**Cytidine deaminase (CDA), Equus caballus**

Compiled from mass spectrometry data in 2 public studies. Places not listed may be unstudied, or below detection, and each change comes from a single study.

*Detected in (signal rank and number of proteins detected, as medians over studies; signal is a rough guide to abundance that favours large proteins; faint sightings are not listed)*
myofibroblasts — no. 750 of 3200 (1 study)
superficial digital flexor tendon — no. 2000 of 4600 (1 study)
deep digital flexor tendon — no. 2000 of 3900 (1 study)
common digital extensor tendon — no. 2000 of 3800 (1 study)